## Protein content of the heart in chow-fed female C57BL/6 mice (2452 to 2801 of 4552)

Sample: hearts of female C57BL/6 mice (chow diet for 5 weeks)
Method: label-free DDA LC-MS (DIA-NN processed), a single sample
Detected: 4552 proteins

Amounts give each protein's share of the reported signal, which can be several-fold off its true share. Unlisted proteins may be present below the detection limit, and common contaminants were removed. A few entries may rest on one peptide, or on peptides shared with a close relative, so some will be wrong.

| rank | gene name | protein name | share (ppm) |
| --- | --- | --- | --- |
| 2452 | Arpc1b | Actin-related protein 2/3 complex subunit 1B | 0.41 |
| 2453 | Gng11 | Guanine nucleotide-binding protein G(I)/G(S)/G(O) subunit gamma-11 | 0.41 |
| 2454 | Acat2 | Acetyl-CoA acetyltransferase, cytosolic | 0.41 |
| 2455 | Armt1 | Damage-control phosphatase ARMT1 | 0.41 |
| 2456 | Herc2 | E3 ubiquitin-protein ligase HERC2 | 0.41 |
| 2457 | Ehhadh | Peroxisomal bifunctional enzyme | 0.41 |
| 2458 | Ube2f | NEDD8-conjugating enzyme UBE2F | 0.41 |
| 2459 | Myo9b | Unconventional myosin-IXb | 0.41 |
| 2460 | Pank4 | 4'-phosphopantetheine phosphatase | 0.41 |
| 2461 | Lima1 | LIM domain and actin-binding protein 1 | 0.4 |
| 2462 | Emc1 | ER membrane protein complex subunit 1 | 0.4 |
| 2463 | Mast4 | Microtubule-associated serine/threonine-protein kinase 4 | 0.4 |
| 2464 | Trim40 | E3 ubiquitin ligase TRIM40 | 0.4 |
| 2465 | Tmed5 | Transmembrane emp24 domain-containing protein 5 | 0.4 |
| 2466 | Commd9 | COMM domain-containing protein 9 | 0.4 |
| 2467 | Pym1 | Partner of Y14 and mago | 0.4 |
| 2468 | Rwdd4 | RWD domain-containing protein 4 | 0.39 |
| 2469 | Hgs | Hepatocyte growth factor-regulated tyrosine kinase substrate | 0.39 |
| 2470 | Epn3/Epn1 | Epsin-3 | 0.39 |
| 2471 | Camk2g | Calcium/calmodulin-dependent protein kinase type II subunit gamma | 0.39 |
| 2472 | Idi1 | Isopentenyl-diphosphate Delta-isomerase 1 | 0.39 |
| 2473 | Ceacam1 | Cell adhesion molecule CEACAM1 | 0.39 |
| 2474 | Rnf123 | E3 ubiquitin-protein ligase RNF123 | 0.39 |
| 2475 | Eif3d | Eukaryotic translation initiation factor 3 subunit D | 0.39 |
| 2476 | Trrap | Transformation/transcription domain-associated protein | 0.39 |
| 2477 | Lyve1 | Lymphatic vessel endothelial hyaluronic acid receptor 1 | 0.39 |
| 2478 | Cirbp | Cold-inducible RNA-binding protein | 0.39 |
| 2479 | Otc | Ornithine transcarbamylase, mitochondrial | 0.39 |
| 2480 | Strn3 | Striatin-3 | 0.39 |
| 2481 | Bicd2 | Protein bicaudal D homolog 2 | 0.39 |
| 2482 | Gpld1 | Phosphatidylinositol-glycan-specific phospholipase D | 0.39 |
| 2483 | Golga2 | Golgin subfamily A member 2 | 0.38 |
| 2484 | Cnn1 | Calponin-1 | 0.38 |
| 2485 | Sae1 | SUMO-activating enzyme subunit 1 | 0.38 |
| 2486 | Ptgds | Prostaglandin-H2 D-isomerase | 0.38 |
| 2487 | Tjp2 | Tight junction protein 2 | 0.38 |
| 2488 | Tmem43 | Transmembrane protein 43 | 0.37 |
| 2489 | Snu13 | NHP2-like protein 1 | 0.37 |
| 2490 | Smpd2 | Sphingomyelin phosphodiesterase 2 | 0.37 |
| 2491 | Cps1 | Carbamoyl-phosphate synthase [ammonia], mitochondrial | 0.37 |
| 2492 | Bnip1 | Vesicle transport protein SEC20 | 0.37 |
| 2493 | Ddx39a | ATP-dependent RNA helicase DDX39A | 0.37 |
| 2494 | Sephs1 | Selenide, water dikinase 1 | 0.37 |
| 2495 | Sars2 | Serine--tRNA ligase, mitochondrial | 0.37 |
| 2496 | Lsm4 | U6 snRNA-associated Sm-like protein LSm4 | 0.37 |
| 2497 | Igbp1b/Igbp1 | Immunoglobulin-binding protein 1b | 0.37 |
| 2498 | Fn3krp | Ketosamine-3-kinase | 0.37 |
| 2499 | Stat5b | Signal transducer and activator of transcription 5B | 0.37 |
| 2500 | Cdc34 | Ubiquitin-conjugating enzyme E2 R1 | 0.36 |
| 2501 | Arl8b | ADP-ribosylation factor-like protein 8B | 0.36 |
| 2502 | Phldb1 | Pleckstrin homology-like domain family B member 1 | 0.36 |
| 2503 | Hdgfl2 | Hepatoma-derived growth factor-related protein 2 | 0.36 |
| 2504 | Pgm3 | Phosphoacetylglucosamine mutase | 0.36 |
| 2505 | Syne3 | Nesprin-3 | 0.36 |
| 2506 | Erc1 | ELKS/Rab6-interacting/CAST family member 1 | 0.36 |
| 2507 | Dkk3 | Dickkopf-related protein 3 | 0.36 |
| 2508 | Myh8 | Myosin-8 | 0.36 |
| 2509 | Vps28 | Vacuolar protein sorting-associated protein 28 homolog | 0.36 |
| 2510 | Fhod3 | FH1/FH2 domain-containing protein 3 | 0.36 |
| 2511 | Slc8a2 | Sodium/calcium exchanger 2 | 0.36 |
| 2512 | Rps27 | Small ribosomal subunit protein eS27 | 0.36 |
| 2513 | Cul3 | Cullin-3 | 0.36 |
| 2514 | Ptges3l | Putative protein PTGES3L | 0.36 |
| 2515 | Preb | Guanine nucleotide-exchange factor SEC12 | 0.35 |
| 2516 | Lcorl | Ligand-dependent nuclear receptor corepressor-like protein | 0.35 |
| 2517 | Arid3b | AT-rich interactive domain-containing protein 3B | 0.35 |
| 2518 | Mrpl54 | Large ribosomal subunit protein mL54 | 0.35 |
| 2519 | Col3a1 | Collagen alpha-1(III) chain | 0.35 |
| 2520 | Chmp5 | Charged multivesicular body protein 5 | 0.35 |
| 2521 | Dhrs7b | Dehydrogenase/reductase SDR family member 7B | 0.35 |
| 2522 | Pxdn | Peroxidasin homolog | 0.35 |
| 2523 | Mt1 | Metallothionein-1 | 0.35 |
| 2524 | Skor2 | SKI family transcriptional corepressor 2 | 0.35 |
| 2525 | A2ml1 | Alpha-2-macroglobulin-like protein 1 | 0.35 |
| 2526 | Efemp1 | EGF-containing fibulin-like extracellular matrix protein 1 | 0.35 |
| 2527 | C5 | Complement C5 | 0.35 |
| 2528 | Dmtn | Dematin | 0.35 |
| 2529 | U2af2 | Splicing factor U2AF 65 kDa subunit | 0.35 |
| 2530 | Ampd1/Ampd3 | AMP deaminase 1 | 0.35 |
| 2531 | Clcc1 | Chloride channel CLIC-like protein 1 | 0.34 |
| 2532 | Mrps30 | Large ribosomal subunit protein mL65 | 0.34 |
| 2533 | Ifi35 | Interferon-induced 35 kDa protein homolog | 0.34 |
| 2534 | Vwa1 | von Willebrand factor A domain-containing protein 1 | 0.34 |
| 2535 | Agfg1 | Arf-GAP domain and FG repeat-containing protein 1 | 0.34 |
| 2536 | Lrp1 | Prolow-density lipoprotein receptor-related protein 1 | 0.34 |
| 2537 | Dtnb/Dtna | Dystrobrevin beta | 0.34 |
| 2538 | Nup98 | Nuclear pore complex protein Nup98-Nup96 | 0.34 |
| 2539 | Atxn2l | Ataxin-2-like protein | 0.34 |
| 2540 | Gspt1 | Eukaryotic peptide chain release factor GTP-binding subunit ERF3A | 0.34 |
| 2541 | Snrpa1 | U2 small nuclear ribonucleoprotein A' | 0.34 |
| 2542 | Atp6v1e2/Atp6v1e1 | V-type proton ATPase subunit E 2 | 0.34 |
| 2543 | Rap1b | Ras-related protein Rap-1b | 0.34 |
| 2544 | Pou2f1 | POU domain, class 2, transcription factor 1 | 0.33 |
| 2545 | Spata17 | Spermatogenesis-associated protein 17 | 0.33 |
| 2546 | Lancl1 | Glutathione S-transferase LANCL1 | 0.33 |
| 2547 | Triobp | TRIO and F-actin-binding protein | 0.33 |
| 2548 | Nt5c1a | Cytosolic 5'-nucleotidase 1A | 0.33 |
| 2549 | Eif1a/Eif1ax | Eukaryotic translation initiation factor 1A | 0.33 |
| 2550 | Ppil4 | Peptidyl-prolyl cis-trans isomerase-like 4 | 0.33 |
| 2551 | Dmac1 | Distal membrane-arm assembly complex protein 1 | 0.33 |
| 2552 | Map3k3/Map3k2 | Mitogen-activated protein kinase kinase kinase 3 | 0.33 |
| 2553 | Gng10 | Guanine nucleotide-binding protein G(I)/G(S)/G(O) subunit gamma-10 | 0.33 |
| 2554 | F10 | Coagulation factor X | 0.33 |
| 2555 | Csrp2 | Cysteine and glycine-rich protein 2 | 0.33 |
| 2556 | Ube2z | Ubiquitin-conjugating enzyme E2 Z | 0.32 |
| 2557 | Gem/Rrad/Rem1 | GTP-binding protein GEM | 0.32 |
| 2558 | Pabpn1 | Polyadenylate-binding protein 2 | 0.32 |
| 2559 | Ecm1 | Extracellular matrix protein 1 | 0.32 |
| 2560 | Syngr2 | Synaptogyrin-2 | 0.32 |
| 2561 | Yap1 | Transcriptional coactivator YAP1 | 0.32 |
| 2562 | Abcf1 | ATP-binding cassette sub-family F member 1 | 0.32 |
| 2563 | Nt5c3b | 7-methylguanosine phosphate-specific 5'-nucleotidase | 0.32 |
| 2564 | Mob4 | MOB-like protein phocein | 0.32 |
| 2565 | Erap1 | Endoplasmic reticulum aminopeptidase 1 | 0.32 |
| 2566 | Lrrc39 | Leucine-rich repeat-containing protein 39 | 0.32 |
| 2567 | Coq4 | Ubiquinone biosynthesis protein COQ4 homolog, mitochondrial | 0.32 |
| 2568 | Pck2 | Phosphoenolpyruvate carboxykinase [GTP], mitochondrial | 0.32 |
| 2569 | Scamp3 | Secretory carrier-associated membrane protein 3 | 0.32 |
| 2570 | Ankfy1 | Rabankyrin-5 | 0.32 |
| 2571 | Runx1 | Runt-related transcription factor 1 | 0.32 |
| 2572 | Ace | Angiotensin-converting enzyme | 0.31 |
| 2573 | Thap4 | Peroxynitrite isomerase THAP4 | 0.31 |
| 2574 | Prkaa2 | 5'-AMP-activated protein kinase catalytic subunit alpha-2 | 0.31 |
| 2575 | Ddx6 | Probable ATP-dependent RNA helicase DDX6 | 0.31 |
| 2576 | Eng | Endoglin | 0.31 |
| 2577 | Cd9 | CD9 antigen | 0.31 |
| 2578 | Ergic1 | Endoplasmic reticulum-Golgi intermediate compartment protein 1 | 0.31 |
| 2579 | Rps27l/Rps27 | Small ribosomal subunit protein eS27-like | 0.31 |
| 2580 | Zbtb8os | Protein archease | 0.31 |
| 2581 | Mfn2/Mfn1 | Mitofusin-2 | 0.31 |
| 2582 | Mlf2 | Myeloid leukemia factor 2 | 0.31 |
| 2583 | Cdc42ep1 | Cdc42 effector protein 1 | 0.31 |
| 2584 | Pi4ka | Phosphatidylinositol 4-kinase alpha | 0.31 |
| 2585 | Ppp6r1 | Serine/threonine-protein phosphatase 6 regulatory subunit 1 | 0.31 |
| 2586 | Mrpl30 | Large ribosomal subunit protein uL30m | 0.31 |
| 2587 | Srsf5/Srsf6/Srsf4 | Serine/arginine-rich splicing factor 5 | 0.31 |
| 2588 | Ube2h | Ubiquitin-conjugating enzyme E2 H | 0.31 |
| 2589 | Ankrd23 | Ankyrin repeat domain-containing protein 23 | 0.31 |
| 2590 | Cdipt | CDP-diacylglycerol--inositol 3-phosphatidyltransferase | 0.3 |
| 2591 | Rilpl1 | RILP-like protein 1 | 0.3 |
| 2592 | Gsk3a | Glycogen synthase kinase-3 alpha | 0.3 |
| 2593 | Brox | BRO1 domain-containing protein BROX | 0.3 |
| 2594 | Rps24 | Small ribosomal subunit protein eS24 | 0.3 |
| 2595 | Snf8 | Vacuolar-sorting protein SNF8 | 0.3 |
| 2596 | Uchl5 | Ubiquitin carboxyl-terminal hydrolase isozyme L5 | 0.3 |
| 2597 | Anapc13 | Anaphase-promoting complex subunit 13 | 0.3 |
| 2598 | Rock1 | Rho-associated protein kinase 1 | 0.3 |
| 2599 | Krt7 | Keratin, type II cytoskeletal 7 | 0.3 |
| 2600 | Gypc | Glycophorin-C | 0.3 |
| 2601 | Mrpl45 | Large ribosomal subunit protein mL45 | 0.3 |
| 2602 | Zfand6 | AN1-type zinc finger protein 6 | 0.3 |
| 2603 | Rbm14 | RNA-binding protein 14 | 0.29 |
| 2604 | Ddx19a | ATP-dependent RNA helicase DDX19A | 0.29 |
| 2605 | Znrd2 | Protein ZNRD2 | 0.29 |
| 2606 | Cpne3 | Copine-3 | 0.29 |
| 2607 | Bloc1s4 | Biogenesis of lysosome-related organelles complex 1 subunit 4 | 0.29 |
| 2608 | Mapk6/Mapk3/Mapk1/… | Mitogen-activated protein kinase 6 | 0.29 |
| 2609 | Mrpl10 | Large ribosomal subunit protein uL10m | 0.29 |
| 2610 | Gapvd1 | GTPase-activating protein and VPS9 domain-containing protein 1 | 0.29 |
| 2611 | Glrx2 | Glutaredoxin-2, mitochondrial | 0.29 |
| 2612 | Plpp3 | Phospholipid phosphatase 3 | 0.29 |
| 2613 | Mpp2/Pals2 | MAGUK p55 subfamily member 2 | 0.29 |
| 2614 | Prkab1 | 5'-AMP-activated protein kinase subunit beta-1 | 0.29 |
| 2615 | Aldh1l2 | Mitochondrial 10-formyltetrahydrofolate dehydrogenase | 0.29 |
| 2616 | Ptcd2 | Pentatricopeptide repeat-containing protein 2, mitochondrial | 0.29 |
| 2617 | RtcA | RNA 3'-terminal phosphate cyclase | 0.29 |
| 2618 | Tkfc | Triokinase/FMN cyclase | 0.29 |
| 2619 | Plaat3 | Phospholipase A and acyltransferase 3 | 0.29 |
| 2620 | Col18a1 | Collagen alpha-1(XVIII) chain | 0.29 |
| 2621 | Klc2 | Kinesin light chain 2 | 0.29 |
| 2622 | Comtd1 | Catechol O-methyltransferase domain-containing protein 1 | 0.29 |
| 2623 | Serf2 | Small EDRK-rich factor 2 | 0.29 |
| 2624 | Snrpn/Snrpb | Small nuclear ribonucleoprotein-associated protein N | 0.28 |
| 2625 | Vps4b | Vacuolar protein sorting-associated protein 4B | 0.28 |
| 2626 | Khdrbs3 | KH domain-containing, RNA-binding, signal transduction-associated protein 3 | 0.28 |
| 2627 | Psmd10 | 26S proteasome non-ATPase regulatory subunit 10 | 0.28 |
| 2628 | Lrrc10 | Leucine-rich repeat-containing protein 10 | 0.28 |
| 2629 | Oga | Protein O-GlcNAcase | 0.28 |
| 2630 | Gmppb | Mannose-1-phosphate guanylyltransferase catalytic subunit beta | 0.28 |
| 2631 | Uqcc6 | Ubiquinol-cytochrome c reductase complex assembly factor 6 | 0.28 |
| 2632 | Mrps14 | Small ribosomal subunit protein uS14m | 0.28 |
| 2633 | Cyp4b1 | Cytochrome P450 4B1 | 0.28 |
| 2634 | Nudt4/Nudt10/Nudt11/… | Diphosphoinositol polyphosphate phosphohydrolase 2 | 0.28 |
| 2635 | Rabggtb | Geranylgeranyl transferase type-2 subunit beta | 0.28 |
| 2636 | Magoh/Magohb | Protein mago nashi homolog | 0.28 |
| 2637 | Txnip | Thioredoxin-interacting protein | 0.28 |
| 2638 | Dab2 | Disabled homolog 2 | 0.28 |
| 2639 | Kctd16/Kctd12 | BTB/POZ domain-containing protein KCTD16 | 0.27 |
| 2640 | Hdhd3 | Haloacid dehalogenase-like hydrolase domain-containing protein 3 | 0.27 |
| 2641 | Dlg4/Dlg2 | Disks large homolog 4 | 0.27 |
| 2642 | Dnm3 | Dynamin-3 | 0.27 |
| 2643 | Tmod2 | Tropomodulin-2 | 0.27 |
| 2644 | Pak3/Pak2 | Serine/threonine-protein kinase PAK 3 | 0.27 |
| 2645 | Itm2b | Integral membrane protein 2B | 0.27 |
| 2646 | Fitm1 | Fat storage-inducing transmembrane protein 1 | 0.27 |
| 2647 | Twf2 | Twinfilin-2 | 0.27 |
| 2648 | Prmt1 | Protein arginine N-methyltransferase 1 | 0.27 |
| 2649 | Uqcc4 | Ubiquinol-cytochrome c reductase complex assembly factor 4 | 0.27 |
| 2650 | Mrpl21 | Large ribosomal subunit protein bL21m | 0.27 |
| 2651 | Klc4 | Kinesin light chain 4 | 0.27 |
| 2652 | Gna11 | Guanine nucleotide-binding protein subunit alpha-11 | 0.27 |
| 2653 | Mtus1 | Microtubule-associated tumor suppressor 1 homolog | 0.27 |
| 2654 | Coro1b | Coronin-1B | 0.27 |
| 2655 | Lsm6 | U6 snRNA-associated Sm-like protein LSm6 | 0.27 |
| 2656 | Gpr149 | Probable G-protein coupled receptor 149 | 0.27 |
| 2657 | Ppip5k2 | Inositol hexakisphosphate and diphosphoinositol-pentakisphosphate kinase 2 | 0.27 |
| 2658 | Pkd1 | Polycystin-1 | 0.27 |
| 2659 | Ube2g1 | Ubiquitin-conjugating enzyme E2 G1 | 0.27 |
| 2660 | Slc25a46 | Mitochondrial outer membrane protein SLC25A46 | 0.27 |
| 2661 | Uap1l1 | UDP-N-acetylhexosamine pyrophosphorylase-like protein 1 | 0.26 |
| 2662 | Chmp2b | Charged multivesicular body protein 2b | 0.26 |
| 2663 | Mxra7 | Matrix-remodeling-associated protein 7 | 0.26 |
| 2664 | Camk2a | Calcium/calmodulin-dependent protein kinase type II subunit alpha | 0.26 |
| 2665 | Esam | Endothelial cell-selective adhesion molecule | 0.26 |
| 2666 | Adrm1 | Proteasomal ubiquitin receptor ADRM1 | 0.26 |
| 2667 | Gbp2 | Guanylate-binding protein 2 | 0.26 |
| 2668 | Ndel1/Nde1 | Nuclear distribution protein nudE-like 1 | 0.26 |
| 2669 | Ttc1 | Tetratricopeptide repeat protein 1 | 0.26 |
| 2670 | Vamp5 | Vesicle-associated membrane protein 5 | 0.26 |
| 2671 | S100a16 | Protein S100-A16 | 0.26 |
| 2672 | Slc25a51 | Mitochondrial nicotinamide adenine dinucleotide transporter SLC25A51 | 0.26 |
| 2673 | Enoph1 | Enolase-phosphatase E1 | 0.26 |
| 2674 | Nelfa | Negative elongation factor A | 0.26 |
| 2675 | Twnk | Twinkle mtDNA helicase | 0.26 |
| 2676 | Tfb1m | Dimethyladenosine transferase 1, mitochondrial | 0.26 |
| 2677 | Slc29a1 | Equilibrative nucleoside transporter 1 | 0.26 |
| 2678 | Dr1 | Protein Dr1 | 0.26 |
| 2679 | Cdc26 | Anaphase-promoting complex subunit CDC26 | 0.26 |
| 2680 | Cdk5 | Cyclin-dependent kinase 5 | 0.26 |
| 2681 | Spata31f3 | Protein SPATA31F3 | 0.25 |
| 2682 | Mcur1 | Mitochondrial calcium uniporter regulator 1 | 0.25 |
| 2683 | Lrrcc1 | Leucine-rich repeat and coiled-coil domain-containing protein 1 | 0.25 |
| 2684 | Zmat2 | Zinc finger matrin-type protein 2 | 0.25 |
| 2685 | Rbmxl1 | RNA binding motif protein, X-linked-like-1 | 0.25 |
| 2686 | Akt1 | RAC-alpha serine/threonine-protein kinase | 0.25 |
| 2687 | Lbr | Delta(14)-sterol reductase LBR | 0.25 |
| 2688 | Numa1 | Nuclear mitotic apparatus protein 1 | 0.25 |
| 2689 | Smyd5 | Protein-lysine N-trimethyltransferase SMYD5 | 0.25 |
| 2690 | Chkb | Choline/ethanolamine kinase | 0.25 |
| 2691 | Rab15 | Ras-related protein Rab-15 | 0.25 |
| 2692 | Nt5e | 5'-nucleotidase | 0.25 |
| 2693 | Vcan | Versican core protein | 0.25 |
| 2694 | A1bg | Alpha-1B-glycoprotein | 0.25 |
| 2695 | Ube2o | (E3-independent) E2 ubiquitin-conjugating enzyme UBE2O | 0.25 |
| 2696 | Plk2 | Serine/threonine-protein kinase PLK2 | 0.25 |
| 2697 | Kif13a | Kinesin-like protein KIF13A | 0.25 |
| 2698 | Sun2 | SUN domain-containing protein 2 | 0.25 |
| 2699 | Ctsc | Dipeptidyl peptidase 1 | 0.25 |
| 2700 | Znf706 | Zinc finger protein 706 | 0.24 |
| 2701 | Ptrhd1 | Putative peptidyl-tRNA hydrolase PTRHD1 | 0.24 |
| 2702 | Ipo4 | Importin-4 | 0.24 |
| 2703 | Arfgap2 | ADP-ribosylation factor GTPase-activating protein 2 | 0.24 |
| 2704 | Tbc1d4 | TBC1 domain family member 4 | 0.24 |
| 2705 | Nck1 | SH2/SH3 adapter protein Nck1 | 0.24 |
| 2706 | Nutm1 | NUT family member 1 | 0.24 |
| 2707 | Hacd2 | Very-long-chain (3R)-3-hydroxyacyl-CoA dehydratase 2 | 0.24 |
| 2708 | Hcfc1 | Host cell factor 1 | 0.24 |
| 2709 | G6pdx | Glucose-6-phosphate 1-dehydrogenase X | 0.24 |
| 2710 | Vamp3 | Vesicle-associated membrane protein 3 | 0.24 |
| 2711 | Fam83b | Protein FAM83B | 0.24 |
| 2712 | Rab8a | Ras-related protein Rab-8A | 0.24 |
| 2713 | Was | Actin nucleation-promoting factor WAS | 0.24 |
| 2714 | Mup11/Mup18/Mup2/… | Major urinary protein 11 | 0.24 |
| 2715 | Arl1 | ADP-ribosylation factor-like protein 1 | 0.24 |
| 2716 | Bclaf1 | Bcl-2-associated transcription factor 1 | 0.24 |
| 2717 | Dab2ip | Disabled homolog 2-interacting protein | 0.24 |
| 2718 | Ubap2 | Ubiquitin-associated protein 2 | 0.24 |
| 2719 | Api5 | Apoptosis inhibitor 5 | 0.24 |
| 2720 | Eif2a | Eukaryotic translation initiation factor 2A | 0.24 |
| 2721 | Ogfr | Opioid growth factor receptor | 0.24 |
| 2722 | Metap1 | Methionine aminopeptidase 1 | 0.24 |
| 2723 | Nrdc | Nardilysin | 0.24 |
| 2724 | Rap2c | Ras-related protein Rap-2c | 0.24 |
| 2725 | Rab3ip | Rab-3A-interacting protein | 0.24 |
| 2726 | Atg3 | Ubiquitin-like-conjugating enzyme ATG3 | 0.23 |
| 2727 | Asl | Argininosuccinate lyase | 0.23 |
| 2728 | Tefm | Transcription elongation factor, mitochondrial | 0.23 |
| 2729 | Rdh13 | Retinol dehydrogenase 13 | 0.23 |
| 2730 | Sec23ip | SEC23-interacting protein | 0.23 |
| 2731 | Gphn | Gephyrin | 0.23 |
| 2732 | Tax1bp3 | Tax1-binding protein 3 | 0.23 |
| 2733 | H2-L/H2-Q10 | H-2 class I histocompatibility antigen, L-D alpha chain | 0.23 |
| 2734 | Qsox1 | Sulfhydryl oxidase 1 | 0.23 |
| 2735 | Nudt16 | U8 snoRNA-decapping enzyme | 0.23 |
| 2736 | Map1lc3b | Microtubule-associated protein 1 light chain 3 beta | 0.23 |
| 2737 | Gns | N-acetylglucosamine-6-sulfatase | 0.22 |
| 2738 | Prkdc | DNA-dependent protein kinase catalytic subunit | 0.22 |
| 2739 | Rock2 | Rho-associated protein kinase 2 | 0.22 |
| 2740 | Elmo3 | Engulfment and cell motility protein 3 | 0.22 |
| 2741 | Map2k3 | Dual specificity mitogen-activated protein kinase kinase 3 | 0.22 |
| 2742 | Coa5 | Cytochrome c oxidase assembly factor 5 | 0.22 |
| 2743 | Mcts1/Mcts2 | Malignant T-cell-amplified sequence 1 | 0.22 |
| 2744 | Parp1 | Poly [ADP-ribose] polymerase 1 | 0.22 |
| 2745 | Atp6v1c1 | V-type proton ATPase subunit C 1 | 0.22 |
| 2746 | Stt3a | Dolichyl-diphosphooligosaccharide--protein glycosyltransferase subunit STT3A | 0.22 |
| 2747 | Ptpmt1 | Phosphatidylglycerophosphatase and protein-tyrosine phosphatase 1 | 0.22 |
| 2748 | Map6d1 | MAP6 domain-containing protein 1 | 0.22 |
| 2749 | Sema4b | Semaphorin-4B | 0.22 |
| 2750 | Tmem223 | Transmembrane protein 223 | 0.22 |
| 2751 | Retreg1 | Reticulophagy regulator 1 | 0.22 |
| 2752 | Mydgf | Myeloid-derived growth factor | 0.22 |
| 2753 | Mapk8ip3/Spag9 | C-Jun-amino-terminal kinase-interacting protein 3 | 0.22 |
| 2754 | Copg1 | Coatomer subunit gamma-1 | 0.22 |
| 2755 | Ppic | Peptidyl-prolyl cis-trans isomerase C | 0.22 |
| 2756 | Mss51 | Putative protein MSS51 homolog, mitochondrial | 0.22 |
| 2757 | Ccs | Copper chaperone for superoxide dismutase | 0.22 |
| 2758 | Snrpa | U1 small nuclear ribonucleoprotein A | 0.22 |
| 2759 | Sec11a | Signal peptidase complex catalytic subunit SEC11A | 0.22 |
| 2760 | Naa25 | N-alpha-acetyltransferase 25, NatB auxiliary subunit | 0.22 |
| 2761 | Vwa5b2 | von Willebrand factor A domain-containing protein 5B2 | 0.22 |
| 2762 | Smim11 | Small integral membrane protein 11 | 0.22 |
| 2763 | Atf1/Creb1/Crem | Cyclic AMP-dependent transcription factor ATF-1 | 0.22 |
| 2764 | Dtymk | Thymidylate kinase | 0.22 |
| 2765 | Hsd17b11 | Estradiol 17-beta-dehydrogenase 11 | 0.21 |
| 2766 | Rpl35a | Large ribosomal subunit protein eL33 | 0.21 |
| 2767 | Armc1 | Armadillo repeat-containing protein 1 | 0.21 |
| 2768 | Smc2 | Structural maintenance of chromosomes protein 2 | 0.21 |
| 2769 | Guf1 | Translation factor Guf1, mitochondrial | 0.21 |
| 2770 | Puf60 | Poly(U)-binding-splicing factor PUF60 | 0.21 |
| 2771 | Esyt2 | Extended synaptotagmin-2 | 0.21 |
| 2772 | Nup93 | Nuclear pore complex protein Nup93 | 0.21 |
| 2773 | Arg1 | Arginase-1 | 0.21 |
| 2774 | Hp | Haptoglobin | 0.21 |
| 2775 | Lsr | Lipolysis-stimulated lipoprotein receptor | 0.21 |
| 2776 | Bpifa3 | BPI fold-containing family A member 3 | 0.21 |
| 2777 | Ankh | Mineralization regulator ANKH | 0.21 |
| 2778 | Trpm2 | Transient receptor potential cation channel subfamily M member 2 | 0.21 |
| 2779 | Nasp | Nuclear autoantigenic sperm protein | 0.21 |
| 2780 | Ruvbl1 | RuvB-like 1 | 0.21 |
| 2781 | Cyfip2/Cyfip1 | Cytoplasmic FMR1-interacting protein 2 | 0.21 |
| 2782 | Tubal3 | Tubulin alpha chain-like 3 | 0.21 |
| 2783 | Tgfbi | Transforming growth factor-beta-induced protein ig-h3 | 0.21 |
| 2784 | Map3k9 | Mitogen-activated protein kinase kinase kinase 9 | 0.21 |
| 2785 | Rap2a/Rap2c/Rap2b | Ras-related protein Rap-2a | 0.21 |
| 2786 | Ap2a1/Ap2a2 | AP-2 complex subunit alpha-1 | 0.21 |
| 2787 | Trpc5 | Short transient receptor potential channel 5 | 0.21 |
| 2788 | Tatdn1 | Deoxyribonuclease TATDN1 | 0.2 |
| 2789 | Poldip2 | Polymerase delta-interacting protein 2 | 0.2 |
| 2790 | Tcea2/Tcea1 | Transcription elongation factor A protein 2 | 0.2 |
| 2791 | Cuedc2 | CUE domain-containing protein 2 | 0.2 |
| 2792 | Tnpo2/Tnpo1 | Transportin-2 | 0.2 |
| 2793 | Dnajc5 | DnaJ homolog subfamily C member 5 | 0.2 |
| 2794 | Sacs | Sacsin | 0.2 |
| 2795 | Dph3 | Diphthamide biosynthesis protein 3 | 0.2 |
| 2796 | Urm1 | Ubiquitin-related modifier 1 | 0.2 |
| 2797 | Stoml3 | Stomatin-like protein 3 | 0.2 |
| 2798 | Nsd1 | Histone-lysine N-methyltransferase, H3 lysine-36 specific | 0.2 |
| 2799 | Srrm2 | Serine/arginine repetitive matrix protein 2 | 0.2 |
| 2800 | Cnn2 | Calponin-2 | 0.2 |
| 2801 | Smyd2 | N-lysine methyltransferase SMYD2 | 0.2 |